Amino acids and related metabolites in human MDA-MB-231 breast cancer cells transfected with empty vector

MDA-MB-231 is a widely used triple-negative human breast cancer cell line. Here the cells were transiently transfected with an empty expression vector for 48 hours, making them the control for a study of the micropeptide hSPAR. Small polar metabolites were extracted with cold methanol and measured with a targeted panel focused on amino acids and their derivatives.

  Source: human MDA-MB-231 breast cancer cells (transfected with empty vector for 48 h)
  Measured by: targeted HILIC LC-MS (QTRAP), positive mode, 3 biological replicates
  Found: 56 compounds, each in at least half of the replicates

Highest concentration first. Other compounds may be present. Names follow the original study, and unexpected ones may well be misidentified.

Glutamic acid; Glutamine; Creatine; Citrulline; Alanine; Proline; N-Acetylaspartic acid; Glutathione disulfide; Cystathionine; Glycine; Threonine; Phosphoethanolamine; N-Acetylneuraminic acid; Leucine; Valine; Ornithine; Lysine; Isoleucine; GABA; Serine; Aspartic acid; Phenylalanine.
Argininosuccinic acid; beta-Alanine; Asparagine; 2-Aminoadipic acid; Tryptophan; Tyrosine; Histidine; Phosphoserine; Trp-Glu; Urea; trans-4-Hydroxyproline; S-Adenosylhomocysteine; Methionine; Cysteine; gamma-Glutamylcysteine; 1-Methylhistidine; Carnosine; Homoarginine; Ethanolamine; 2-Aminobutyric acid; Arginine; 5-Aminopentanoic acid.
5-Hydroxylysine: detected in 2 of 3; Gly-Leu; Methionine sulfoxide; 4-Acetamidobutanoic acid; Asp-Phe; Gly-Pro; N6-Acetyllysine; Homocitrulline: detected in 2 of 3; Gly-Phe; Kynurenine; Pipecolic acid; Dimethylglycine: detected in 2 of 3.

Glutamate is by far the most abundant compound measured, followed by glutamine and creatine, in line with glutamate being one of the largest free amino acid pools in cultured cells. Arginine reads surprisingly low for cells grown in DMEM, which supplies it, so its value may reflect poor recovery or response in this assay rather than true scarcity.